Title: PSMA2 (Proteasome subunit alpha type), Sus scrofa

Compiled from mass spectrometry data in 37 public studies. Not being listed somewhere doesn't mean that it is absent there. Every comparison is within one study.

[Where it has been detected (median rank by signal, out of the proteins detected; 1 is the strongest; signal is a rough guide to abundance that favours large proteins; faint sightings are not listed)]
  pancreatic ductal organoids | no. 430 of 8300 (1 study)
  IPEC-J2 cells (Sus scrofa with Salmonella enterica) | no. 270 of 2100 (1 study)
  heart left ventricle | no. 380 of 3500 (1 study)
  IPEC-J2 cells | no. 300 of 2000 (1 study)
  left ventricle | no. 480 of 5000 (1 study)
  fermented sausage (Sus scrofa with Lactococcus lactis) | no. 310 of 1900 (1 study)
  left atrium | no. 510 of 5200 (1 study)
  right atrium | no. 580 of 5200 (1 study)
  right ventricle | no. 580 of 5000 (1 study)
  stomach pylorus | no. 470 of 3000 (1 study)
  jejunum | no. 500 of 3500 (1 study)
  ileum | no. 580 of 3300 (1 study)
  peripheral blood mononuclear cells | no. 550 of 2800 (1 study)
  pituitary gland | no. 840 of 6400 (1 study)
  lung | no. 740 of 4600 (1 study)
  small intestine submucosa | no. 400 of 1300 (1 study)
  cerebral cortex | no. 760 of 4600 (1 study)
  jejunum (Sus scrofa domesticus with Porcine epidemic diarrhea virus) | no. 410 of 1300 (1 study)
  duodenum | no. 720 of 3500 (1 study)
  pancreas | no. 1000 of 6500 (2 studies, 830 to 1200)
  heart | no. 480 of 1400 (1 study)
  longissimus dorsi muscle | no. 940 of 5100 (1 study)
  proximal colon | no. 790 of 3500 (1 study)
  jejunum | no. 500 of 1300 (1 study)
  kidney | no. 800 of 3300 (1 study)
  distal colon | no. 790 of 3200 (1 study)
  endometrium | no. 1000 of 5100 (1 study)
  liver | no. 860 of 3700 (2 studies, 820 to 900)
  sperm | no. 610 of 1700 (1 study)
  lung upper lobe | no. 830 of 2900 (1 study)
  lung lower lobe | no. 880 of 3200 (1 study)
  caudate nucleus | no. 1100 of 5100 (1 study)
  stomach fundus | no. 780 of 2400 (1 study)
  oocytes | no. 670 of 1700 (1 study)
  granulosa cells | no. 910 of 3100 (1 study)
  artery | no. 770 of 2100 (1 study)
  lung | no. 1100 of 4200 (2 studies, 980 to 1200)
  sperm | no. 670 of 1500 (2 studies, 490 to 850)
  blood plasma | no. 560 of 1000 (1 study)
  skeletal muscle | no. 500 of 780 (1 study)
  skeletal muscle | no. 1000 of 3000 (1 study)
  breast | no. 870 of 2200 (1 study)
  airway leukocytes | no. 950 of 2400 (1 study)
  vocal fold | no. 800 of 1600 (1 study)
  anterior pituitary cells | no. 1700 of 6400 (1 study)
  heart | no. 1400 of 2400 (1 study)
  cecum | no. 2000 of 3500 (1 study)

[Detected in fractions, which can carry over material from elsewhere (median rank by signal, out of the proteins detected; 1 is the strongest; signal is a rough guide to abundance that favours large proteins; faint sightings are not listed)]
  liver, microsomes | no. 340 of 1600 (1 study)
  blood plasma, depleted of abundant proteins | no. 320 of 1100 (1 study)
  liver, microsomes | no. 490 of 1800 (1 study)

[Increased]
  6 months vs 0 months old, large-body Lijiang pigs [longissimus dorsi muscle of large-body Lijiang pigs]: 2.1× (n=3)
  6 months vs 0 months old, small-body Lijiang pigs [longissimus dorsi muscle of small-body Lijiang pigs]: 2.1× (n=3)